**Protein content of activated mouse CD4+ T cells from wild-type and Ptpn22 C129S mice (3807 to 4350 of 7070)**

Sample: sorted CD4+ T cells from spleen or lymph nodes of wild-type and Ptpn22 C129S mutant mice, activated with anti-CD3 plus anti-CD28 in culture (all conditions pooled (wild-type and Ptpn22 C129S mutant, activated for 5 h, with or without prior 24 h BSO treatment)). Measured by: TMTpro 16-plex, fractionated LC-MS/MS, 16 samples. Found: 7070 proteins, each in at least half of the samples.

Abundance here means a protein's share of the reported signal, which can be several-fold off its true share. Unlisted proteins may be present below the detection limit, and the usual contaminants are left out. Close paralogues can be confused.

Sin3b [Q62141]: 27 ppm; Pld3 [O35405]: 27 ppm; Psph [Q99LS3]: 27 ppm; Mob1a/Mob1b [Q921Y0]: 27 ppm; Hacd2 [Q9D3B1]: 27 ppm; Dut [Q9CQ43]: 27 ppm; Klf13 [Q9JJZ6]: 27 ppm; Chil3 [O35744]: 27 ppm; Pip4p1 [Q3TWL2]: 27 ppm; Bsg [P18572]: 27 ppm; Rbm38/Rbm24 [Q62176]: 27 ppm; Dcun1d5 [Q9CXV9]: 27 ppm.
Qki [Q9QYS9]: 27 ppm; Actr1b [Q8R5C5]: 27 ppm; Scpep1 [Q920A5]: 27 ppm; Ndufa13 [Q9ERS2]: 27 ppm; Elk4 [P41158]: 27 ppm; Kif2c [Q922S8]: 27 ppm; Zfp87 [Q8K2A4]: 27 ppm; Tada1 [Q99LM9]: 27 ppm; Surf4 [Q64310]: 27 ppm; Dcaf8 [Q8N7N5]: 27 ppm; Vps8 [Q0P5W1]: 27 ppm; Aaas [P58742]: 27 ppm.
Nedd4 [P46935]: 27 ppm; Msh3 [P13705]: 27 ppm; Myl11 [P97457]: 27 ppm; Diaph2 [O70566]: 27 ppm; Supt4h1b/Supt4h1a [Q9Z199]: 27 ppm; Ints11 [Q9CWS4]: 27 ppm; Skap1 [Q3UUV5]: 27 ppm; Zfp748 [Q7TPL6]: 27 ppm; Zmym6 [Q8BS54]: 27 ppm; Drap1 [Q9D6N5]: 27 ppm; Card6 [E9PWH2]: 27 ppm; Vwf [Q8CIZ8]: 27 ppm.
Fuca1 [Q99LJ1]: 27 ppm; Itprip [Q3TNL8]: 26 ppm; Trappc6b [Q9D289]: 26 ppm; Irf2bp2 [E9Q1P8]: 26 ppm; Smg8 [Q8VE18]: 26 ppm; Arhgef11 [Q68FM7]: 26 ppm; Uvrag [Q8K245]: 26 ppm; Alox15 [P39654]: 26 ppm; Prkab1 [Q9R078]: 26 ppm; Phf12 [Q5SPL2]: 26 ppm; Nop9 [Q8BMC4]: 26 ppm; Mipep [A6H611]: 26 ppm.
Anks1a [P59672]: 26 ppm; Dpp8 [Q80YA7]: 26 ppm; Atp2b3 [Q0VF55]: 26 ppm; Tnpo2 [Q99LG2]: 26 ppm; Faf1 [P54731]: 26 ppm; Commd7 [Q8BG94]: 26 ppm; Cd1d1/Cd1d2 [P11609]: 26 ppm; Lztfl1 [Q9JHQ5]: 26 ppm; Kmt2c [Q8BRH4]: 26 ppm; Tjp2 [Q9Z0U1]: 26 ppm; Dapp1 [Q9QXT1]: 26 ppm; Zfp407 [G3UVV3]: 26 ppm.
Gpatch1 [Q9DBM1]: 26 ppm; Ehhadh [Q9DBM2]: 26 ppm; Gbp5 [Q8CFB4]: 26 ppm; Trappc13 [Q3TIR1]: 26 ppm; Mgat1 [P27808]: 26 ppm; Nrf1 [Q9WU00]: 26 ppm; Fgd2 [Q8BY35]: 26 ppm; Gon4l [Q9DB00]: 26 ppm; Setdb2 [Q8C267]: 26 ppm; Bank1 [Q80VH0]: 26 ppm; Ttc7a [Q8BGB2]: 26 ppm; Atp2c1 [Q80XR2]: 26 ppm.
Rusf1 [Q91W34]: 26 ppm; Urod [P70697]: 26 ppm; Cdk2/Cdk3 [P97377]: 26 ppm; Ifih1 [Q8R5F7]: 26 ppm; Ppil3 [Q9D6L8]: 26 ppm; Mprip [P97434]: 26 ppm; Zdhhc3 [Q8R173]: 26 ppm; Mrpl12 [Q9DB15]: 26 ppm; Tgm2 [P21981]: 26 ppm; Cops7a [Q9CZ04]: 26 ppm; Pfn2 [Q9JJV2]: 26 ppm; Pag1 [Q3U1F9]: 26 ppm.
Smpd2 [O70572]: 26 ppm; Rlf [A2A7F4]: 26 ppm; Esco1 [Q69Z69]: 26 ppm; Trappc11 [B2RXC1]: 26 ppm; Rybp [Q8CCI5]: 26 ppm; Nol12 [Q8BG17]: 26 ppm; Setd3 [Q91WC0]: 26 ppm; Pank4 [Q80YV4]: 26 ppm; Pym1 [Q8CHP5]: 26 ppm; Ears2 [Q9CXJ1]: 26 ppm; Ufsp2 [Q99K23]: 26 ppm; Lypla1 [P97823]: 26 ppm.
Nab1 [Q61122]: 26 ppm; Fam210a [Q8BGY7]: 26 ppm; Cab39l [Q9DB16]: 26 ppm; Orc2 [Q60862]: 26 ppm; Tkfc [Q8VC30]: 25 ppm; Unc93b1 [Q8VCW4]: 25 ppm; Zbtb1 [Q91VL9]: 25 ppm; Polr3a [B2RXC6]: 25 ppm; Rpp30 [O88796]: 25 ppm; Gsta4 [P24472]: 25 ppm; Mcat [Q8R3F5]: 25 ppm; Phf10 [Q9D8M7]: 25 ppm.
Vma22 [Q8VE99]: 25 ppm; Nacc1 [Q7TSZ8]: 25 ppm; Muc2 [Q80Z19]: 25 ppm; Mtif2 [Q91YJ5]: 25 ppm; Pkn2 [Q8BWW9]: 25 ppm; Hmgb3 [O54879]: 25 ppm; Rfc5 [Q9D0F6]: 25 ppm; Tmco1 [Q921L3]: 25 ppm; Tmub1 [Q9JMG3]: 25 ppm; Mad2l1bp [Q9DCX1]: 25 ppm; Xdh [Q00519]: 25 ppm; Csnk1g3 [Q8C4X2]: 25 ppm.
Csnk1d [Q9DC28]: 25 ppm; Cd82 [P40237]: 25 ppm; Mrps18b [Q99N84]: 25 ppm; Bicd2 [Q921C5]: 25 ppm; Nbn [Q9R207]: 25 ppm; Cept1 [Q8BGS7]: 25 ppm; Taf8 [Q9EQH4]: 25 ppm; Klhdc4 [Q921I2]: 25 ppm; Sh2d2a [Q9QXK9]: 25 ppm; Relb [Q04863]: 25 ppm; Mcl1 [P97287]: 25 ppm; Fbll1 [Q80WS3]: 25 ppm.
Helz [Q6DFV5]: 25 ppm; Trappc3 [O55013]: 25 ppm; Ndufab1 [Q9CR21]: 25 ppm; Mrpl45 [Q9D0Q7]: 25 ppm; Pik3cg [Q9JHG7]: 25 ppm; Kdm6b [Q5NCY0]: 25 ppm; Taf6l [Q8R2K4]: 25 ppm; Noa1 [Q9JJG9]: 25 ppm; Rnaseh2a [Q9CWY8]: 25 ppm; Alcam [Q61490]: 25 ppm; Trpm7 [Q923J1]: 25 ppm; Ksr1 [Q61097]: 25 ppm.
Gnl3l [Q6PGG6]: 25 ppm; Nr4a1 [P12813]: 25 ppm; Lnpk [Q7TQ95]: 25 ppm; Cfap20 [Q8BTU1]: 25 ppm; Il1rap [Q61730]: 25 ppm; Nadk2 [Q8C5H8]: 25 ppm; Fiz1 [Q9WTJ4]: 25 ppm; Cnot10 [Q8BH15]: 25 ppm; Abcd3 [P55096]: 25 ppm; Abitram [Q80ZQ9]: 24 ppm; Ppp1r2 [Q9DCL8]: 24 ppm; Foxp4 [Q9DBY0]: 24 ppm.
Atp6v0a1 [Q9Z1G4]: 24 ppm; Lef1 [P27782]: 24 ppm; Wdr73 [Q9CWR1]: 24 ppm; Usp28 [Q5I043]: 24 ppm; Mrpl2 [Q9D773]: 24 ppm; Pbxip1 [Q3TVI8]: 24 ppm; Mtnd4 [P03911]: 24 ppm; Cdk1 [P11440]: 24 ppm; Rrp7a [Q9D1C9]: 24 ppm; Nfxl1 [E9Q8I7]: 24 ppm; Alkbh8 [Q80Y20]: 24 ppm; Mllt1 [Q9ERL0]: 24 ppm.
Ttc14 [Q9CSP9]: 24 ppm; Slc30a7 [Q9JKN1]: 24 ppm; Taf12 [Q8VE65]: 24 ppm; Slc15a4 [Q91W98]: 24 ppm; Rab32 [Q9CZE3]: 24 ppm; Hspb1 [P14602]: 24 ppm; Aftph [Q80WT5]: 24 ppm; Ccr7 [P47774]: 24 ppm; Gstz1 [Q9WVL0]: 24 ppm; Psmd9 [Q9CR00]: 24 ppm; Mpg [Q04841]: 24 ppm; Terf1 [P70371]: 24 ppm.
Galm [Q8K157]: 24 ppm; Kansl1 [Q80TG1]: 24 ppm; Htra2 [Q9JIY5]: 24 ppm; Prpsap1 [Q9D0M1]: 24 ppm; Ap2s1 [P62743]: 24 ppm; Pgap1 [Q3UUQ7]: 24 ppm; Psmg1 [Q9JK23]: 24 ppm; Jpt2 [Q6PGH2]: 24 ppm; Top3b [Q9Z321]: 24 ppm; Cdc16 [Q8R349]: 24 ppm; Hck [P08103]: 24 ppm; Wdr4 [Q9EP82]: 24 ppm.
Mtif3 [Q9CZD5]: 24 ppm; Zgpat [Q8VDM1]: 24 ppm; Rnaseh2c [Q9CQ18]: 24 ppm; Jund [P15066]: 24 ppm; Galt [Q03249]: 24 ppm; Il7r [P16872]: 24 ppm; Bola3 [Q8CEI1]: 24 ppm; Coq8a [Q60936]: 24 ppm; Saal1 [Q9D2C2]: 24 ppm; Tor3a [Q9ER38]: 24 ppm; Zfyve1 [Q810J8]: 24 ppm; Hmgcs1 [Q8JZK9]: 24 ppm.
Hint2 [Q9D0S9]: 24 ppm; Gtf3c2 [Q8BL74]: 24 ppm; Ap1s2 [Q9DB50]: 24 ppm; Imp4 [Q8VHZ7]: 24 ppm; Paxx [Q8K0Y7]: 24 ppm; Hsd17b7 [O88736]: 24 ppm; Smim12 [Q78RX3]: 24 ppm; Srek1 [Q8BZX4]: 24 ppm; Plbd2 [Q3TCN2]: 24 ppm; H2-DMb2 [Q31099]: 24 ppm; Mrpl22 [Q8BU88]: 24 ppm; Wdr77 [Q99J09]: 24 ppm.
Cnot4 [Q8BT14]: 24 ppm; Mterf2 [Q8BKY8]: 24 ppm; Ptcd2 [Q8R3K3]: 24 ppm; Cdk19 [Q8BWD8]: 24 ppm; Ca1 [P13634]: 24 ppm; Ppp4c [P97470]: 24 ppm; Commd9 [Q8K2Q0]: 24 ppm; Mrps26 [Q80ZS3]: 24 ppm; Ccdc127 [Q3TC33]: 24 ppm; Mrpl38 [Q8K2M0]: 24 ppm; Rhot2 [Q8JZN7]: 24 ppm; Grwd1 [Q810D6]: 24 ppm.
Etv6 [P97360]: 24 ppm; Sidt2 [Q8CIF6]: 24 ppm; Irf9 [Q61179]: 24 ppm; Samd9l [Q69Z37]: 24 ppm; Emd [O08579]: 23 ppm; Exoc6 [Q8R313]: 23 ppm; Golga7 [Q91W53]: 23 ppm; Phf1 [Q9Z1B8]: 23 ppm; Lsm3 [P62311]: 23 ppm; Lmf1 [Q3U3R4]: 23 ppm; Tnrc6b [Q8BKI2]: 23 ppm; Arhgap26 [Q6ZQ82]: 23 ppm.
Mafk [Q61827]: 23 ppm; Bcl7b [Q921K9]: 23 ppm; Ms4a1 [P19437]: 23 ppm; Atp5pf [P97450]: 23 ppm; Brms1l [Q3U1T3]: 23 ppm; Creb1 [Q01147]: 23 ppm; Rmnd1 [Q8CI78]: 23 ppm; Mrpl16 [Q99N93]: 23 ppm; Nob1 [Q8BW10]: 23 ppm; F13a1 [Q8BH61]: 23 ppm; Srp14 [P16254]: 23 ppm; Hif1an [Q8BLR9]: 23 ppm.
Rtn3 [Q9ES97]: 23 ppm; Ttc5 [Q99LG4]: 23 ppm; Calcoco1 [Q8CGU1]: 23 ppm; Dhx33 [Q80VY9]: 23 ppm; Lcn2 [P11672]: 23 ppm; Usp38 [Q8BW70]: 23 ppm; Adat1 [Q9JHI2]: 23 ppm; Llgl1 [Q80Y17]: 23 ppm; Dck [P43346]: 23 ppm; Ear6 [Q923L7]: 23 ppm; Eeig1 [Q78T81]: 23 ppm; Erg28 [Q9ERY9]: 23 ppm.
Hspbap1 [Q8BK58]: 23 ppm; Tsc2 [Q61037]: 23 ppm; Traf3 [Q60803]: 23 ppm; Nle1 [Q8VEJ4]: 23 ppm; Sdf4 [Q61112]: 23 ppm; Psmf1 [Q8BHL8]: 23 ppm; Selenok [Q9JLJ1]: 23 ppm; Jmjd1c [Q69ZK6]: 23 ppm; Chchd2 [Q9D1L0]: 23 ppm; Czib [Q8BHG2]: 23 ppm; Vps37b [Q8R0J7]: 23 ppm; Scarb2 [O35114]: 23 ppm.
Etv3 [Q8R4Z4]: 23 ppm; Ccdc9 [Q8VC31]: 23 ppm; Rnf2 [Q9CQJ4]: 23 ppm; Pola2 [P33611]: 23 ppm; Herc1 [E9PZP8]: 23 ppm; Shoc2 [O88520]: 23 ppm; Znf263 [Q8CF60]: 23 ppm; Wdr81 [Q5ND34]: 23 ppm; Banf1 [O54962]: 23 ppm; Rab22a [P35285]: 23 ppm; Polg [P54099]: 23 ppm; Myh11 [O08638]: 23 ppm.
Skap2 [Q3UND0]: 23 ppm; Dpagt1 [P42867]: 23 ppm; Kmt5c [Q6Q783]: 23 ppm; Cd37 [Q61470]: 23 ppm; Dhcr7 [O88455]: 23 ppm; Alg1 [Q921Q3]: 22 ppm; Hmgn3 [Q9DCB1]: 22 ppm; Kpna2 [P52293]: 22 ppm; Ank1 [Q02357]: 22 ppm; Eif1/Eif1b [P48024]: 22 ppm; Rmdn1 [Q9DCV4]: 22 ppm; Mrpl54 [Q9CPW3]: 22 ppm.
Mettl17 [Q3U2U7]: 22 ppm; Cabin1 [G3X8Q1]: 22 ppm; Heatr6 [Q6P1G0]: 22 ppm; Bcor [Q8CGN4]: 22 ppm; Mkln1 [O89050]: 22 ppm; Tmem33 [Q9CR67]: 22 ppm; Naa12 [Q9CQX6]: 22 ppm; Cnpy4 [Q8BQ47]: 22 ppm; Hgh1 [Q8C3I8]: 22 ppm; Lamtor1 [Q9CQ22]: 22 ppm; Slc16a1 [P53986]: 22 ppm; Cd86 [P42082]: 22 ppm.
Usp16 [Q99LG0]: 22 ppm; Lrrfip2 [Q91WK0]: 22 ppm; Pigu [Q8K358]: 22 ppm; Dnajc19 [Q9CQV7]: 22 ppm; Mfn1 [Q811U4]: 22 ppm; Nabp2 [Q8R2Y9]: 22 ppm; Znf451 [Q8C0P7]: 22 ppm; Crat [P47934]: 22 ppm; Hbp1 [Q8R316]: 22 ppm; Ppcs [Q8VDG5]: 22 ppm; Med6 [Q921D4]: 22 ppm; Gns [Q8BFR4]: 22 ppm.
Sdf2 [Q9DCT5]: 22 ppm; Myoc [O70624]: 22 ppm; Dstn [Q9R0P5]: 22 ppm; Pdk2 [Q9JK42]: 22 ppm; Hook1 [Q8BIL5]: 22 ppm; Mgat2 [Q921V5]: 22 ppm; Hdhd2 [Q3UGR5]: 22 ppm; Patl1 [Q3TC46]: 22 ppm; Chchd4 [Q8VEA4]: 22 ppm; Etnk1 [Q9D4V0]: 22 ppm; Mgst1 [Q91VS7]: 22 ppm; Lias [Q99M04]: 22 ppm.
Banp [Q8VBU8]: 22 ppm; Cdc27 [A2A6Q5]: 22 ppm; Alg11 [Q3TZM9]: 22 ppm; Clec2d [Q91V08]: 22 ppm; Pphln1 [Q8K2H1]: 22 ppm; Tlk1 [Q8C0V0]: 22 ppm; As3mt [Q91WU5]: 22 ppm; Ttc4 [Q8R3H9]: 22 ppm; Nkrf [Q8BY02]: 22 ppm; Pon3 [Q62087]: 22 ppm; Nedd9 [O35177]: 22 ppm; Mtm1 [Q9Z2C5]: 22 ppm.
Thg1l [Q9CY52]: 22 ppm; Pgghg [Q8BP56]: 22 ppm; Tfeb [Q9R210]: 22 ppm; Kif4 [P33174]: 22 ppm; Q80WR5 (UPF0688 protein C1orf174 homolog): 22 ppm; Otud7b [B2RUR8]: 22 ppm; Wdr47 [Q8CGF6]: 22 ppm; Gtf2e1 [Q9D0D5]: 22 ppm; H2-DMa [P28078]: 22 ppm; Taf10 [Q8K0H5]: 22 ppm; Col4a2 [P08122]: 22 ppm; Fam76a [Q922G2]: 22 ppm.
Vps33a [Q9D2N9]: 22 ppm; Smarcal1 [Q8BJL0]: 21 ppm; Cntrob [Q8CB62]: 21 ppm; Fhl3 [Q9R059]: 21 ppm; Sephs2 [P97364]: 21 ppm; Usf2 [Q64705]: 21 ppm; Abhd6 [Q8R2Y0]: 21 ppm; Dnaja4 [Q9JMC3]: 21 ppm; Arl8a [Q8VEH3]: 21 ppm; Soat1 [Q61263]: 21 ppm; Dync1li2 [Q6PDL0]: 21 ppm; Ghitm [Q91VC9]: 21 ppm.
Tbc1d10b [Q8BHL3]: 21 ppm; Commd5 [Q8R395]: 21 ppm; Zfp91 [Q62511]: 21 ppm; Sh2d1a [O88890]: 21 ppm; Ythdc2 [B2RR83]: 21 ppm; Ano10 [Q8BH79]: 21 ppm; Limd1 [Q9QXD8]: 21 ppm; Zmym3 [Q9JLM4]: 21 ppm; Chm [Q9QXG2]: 21 ppm; Elp4 [Q9ER73]: 21 ppm; Guk1 [Q64520]: 21 ppm; Ppp1r42 [Q8R1Z4]: 21 ppm.
Zeb1 [Q64318]: 21 ppm; Sephs1 [Q8BH69]: 21 ppm; Slc40a1 [Q9JHI9]: 21 ppm; Rdh12 [Q8BYK4]: 21 ppm; Prxl2a [Q9CYH2]: 21 ppm; Syf2 [Q9D198]: 21 ppm; Sap30bp [Q02614]: 21 ppm; H1f10 [Q80ZM5]: 21 ppm; Nup42 [Q8CIC2]: 21 ppm; Ralbp1 [Q62172]: 21 ppm; Peli1 [Q8C669]: 21 ppm; Znf318 [Q99PP2]: 21 ppm.
Uck2 [Q99PM9]: 21 ppm; Phc3 [Q8CHP6]: 21 ppm; Casp3 [P70677]: 21 ppm; Capn7 [Q9R1S8]: 21 ppm; Kat5 [Q8CHK4]: 21 ppm; Txn2 [P97493]: 21 ppm; Znf280c [Q6P3Y5]: 21 ppm; Nubp2 [Q9R061]: 21 ppm; Noc4l [Q8BHY2]: 21 ppm; Qrsl1 [Q9CZN8]: 21 ppm; Ring1 [O35730]: 21 ppm; Rrad [O88667]: 21 ppm.
Isca2 [Q9DCB8]: 21 ppm; Galnt10 [Q6P9S7]: 21 ppm; Commd3 [Q63829]: 21 ppm; Ugt1a7 [Q6ZQM8]: 21 ppm; Commd8 [Q9CZG3]: 21 ppm; Mrpl50 [Q8VDT9]: 21 ppm; Actbl2 [Q8BFZ3]: 21 ppm; Rnpc3 [Q3UZ01]: 21 ppm; Mga [A2AWL7]: 21 ppm; Ccdc50 [Q810U5]: 21 ppm; Acp6 [Q8BP40]: 21 ppm; Cd177 [Q8R2S8]: 20 ppm.
Ipo8 [Q7TMY7]: 20 ppm; Tmem245 [B1AZA5]: 20 ppm; Ntan1 [Q64311]: 20 ppm; Tex30 [Q3TUU5]: 20 ppm; Marcksl1 [P28667]: 20 ppm; Coil [Q5SU73]: 20 ppm; Ppp1cb [P62141]: 20 ppm; Alad [P10518]: 20 ppm; Tcf25 [Q8R3L2]: 20 ppm; Vti1b [O88384]: 20 ppm; Bcl2 [P10417]: 20 ppm; Tmem63a [Q91YT8]: 20 ppm.
Unk [Q8BL48]: 20 ppm; Znf106 [O88466]: 20 ppm; Taok2 [Q6ZQ29]: 20 ppm; Slain2 [Q8CI08]: 20 ppm; Prune1 [Q8BIW1]: 20 ppm; Gng12 [Q9DAS9]: 20 ppm; Asf1a [Q9CQE6]: 20 ppm; Taco1 [Q8K0Z7]: 20 ppm; Tmf1 [B9EKI3]: 20 ppm; Gne [Q91WG8]: 20 ppm; Vps51 [Q3UVL4]: 20 ppm; Reep4 [Q8K072]: 20 ppm.
Ssu72 [Q9CY97]: 20 ppm; Atg3 [Q9CPX6]: 20 ppm; Slc12a2 [P55012]: 20 ppm; E2f4 [Q8R0K9]: 20 ppm; Ascc2 [Q91WR3]: 20 ppm; Mef2d [Q63943]: 20 ppm; Keap1 [Q9Z2X8]: 20 ppm; Vrk2 [Q8BN21]: 20 ppm; Tgfbr2 [Q62312]: 20 ppm; Pc [Q05920]: 20 ppm; Tmem201 [A2A8U2]: 20 ppm; Spta1 [P08032]: 20 ppm.
Vamp7 [P70280]: 20 ppm; Rab29 [Q91YQ1]: 20 ppm; Med19 [Q8C1S0]: 20 ppm; Pf4 [Q9Z126]: 20 ppm; Epg5 [Q80TA9]: 20 ppm; Smad4 [P97471]: 20 ppm; Glul [P15105]: 20 ppm; Trim24 [Q64127]: 20 ppm; Camsap2 [Q8C1B1]: 20 ppm; Rapgef1 [Q3UHC1]: 20 ppm; Crip2 [Q9DCT8]: 20 ppm; Lin7c [O88952]: 20 ppm.
Rasa2 [P58069]: 20 ppm; Znhit3 [Q9CQK1]: 20 ppm; Q8WUR0 (Protein C19orf12 homolog): 20 ppm; Ifi204 [P15092]: 20 ppm; Eef1akmt1 [Q9CY45]: 20 ppm; Nsd1 [O88491]: 20 ppm; Galnt6 [Q8C7U7]: 20 ppm; Dhx34 [Q9DBV3]: 20 ppm; Rabggta [Q9JHK4]: 20 ppm; Znf280d [Q68FE8]: 20 ppm; Dhx40 [Q6PE54]: 20 ppm; C3 [P01027]: 20 ppm.
Vamp4 [O70480]: 20 ppm; Clasp1 [Q80TV8]: 20 ppm; Lin9 [Q8C735]: 20 ppm; Tomm5 [B1AXP6]: 20 ppm; Tars3 [Q8BLY2]: 20 ppm; Atp5me [Q06185]: 20 ppm; Med30 [Q9CQI9]: 20 ppm; Gba2 [Q69ZF3]: 19 ppm; Polr2j [O08740]: 19 ppm; Ifnar2 [O35664]: 19 ppm; Sord [Q64442]: 19 ppm; Cd22 [P35329]: 19 ppm.
Trim14 [Q8BVW3]: 19 ppm; Tor1a [Q9ER39]: 19 ppm; Nktr [P30415]: 19 ppm; Mnat1 [P51949]: 19 ppm; Endod1 [Q8C522]: 19 ppm; Asph [Q8BSY0]: 19 ppm; Ensa [P60840]: 19 ppm; Zcchc7 [B1AX39]: 19 ppm; Caap1 [Q8VDY9]: 19 ppm; Dhrs7b [Q99J47]: 19 ppm; Dennd10 [Q9D8N2]: 19 ppm; Haus1 [Q8BHX1]: 19 ppm.
Gnpda2 [Q9CRC9]: 19 ppm; Inpp5k [Q8C5L6]: 19 ppm; Eogt [Q8BYW9]: 19 ppm; Lamc1 [P02468]: 19 ppm; Cd200 [O54901]: 19 ppm; Nubpl [Q9CWD8]: 19 ppm; Twf1 [Q91YR1]: 19 ppm; Kdm5b [Q80Y84]: 19 ppm; Napsa [O09043]: 19 ppm; Ankrd17 [Q99NH0]: 19 ppm; Ndufb11 [O09111]: 19 ppm; Rnf14 [Q9JI90]: 19 ppm.
Sun1 [Q9D666]: 19 ppm; Tbc1d13 [Q8R3D1]: 19 ppm; Crybg1 [E9PVP1]: 19 ppm; Nfyb [P63139]: 19 ppm; Parp4 [E9PYK3]: 19 ppm; Rab19 [P35294]: 19 ppm; Gtf2h3 [Q8VD76]: 19 ppm; Derpc [P0CG14]: 19 ppm; Isoc2a [P85094]: 19 ppm; Naaa [Q9D7V9]: 19 ppm; Cdca7l [Q922M5]: 19 ppm; Mrps34 [Q9JIK9]: 19 ppm.
Mospd2 [Q9CWP6]: 19 ppm; Ap4e1 [Q80V94]: 19 ppm; Fbxo38 [Q8BMI0]: 19 ppm; Steep1 [Q8VDP2]: 19 ppm; Pias4 [Q9JM05]: 19 ppm; Pi4kb [Q8BKC8]: 19 ppm; Twnk [Q8CIW5]: 19 ppm; Nfic [P70255]: 19 ppm; Pno1 [Q9CPS7]: 19 ppm; Elf2 [Q9JHC9]: 19 ppm; Kmt2e [Q3UG20]: 19 ppm; Sema7a [Q9QUR8]: 19 ppm.
Haus2 [Q9CQS9]: 19 ppm; Mrpl4 [Q9DCU6]: 19 ppm; Bckdhb [Q6P3A8]: 19 ppm; Lxn [P70202]: 19 ppm.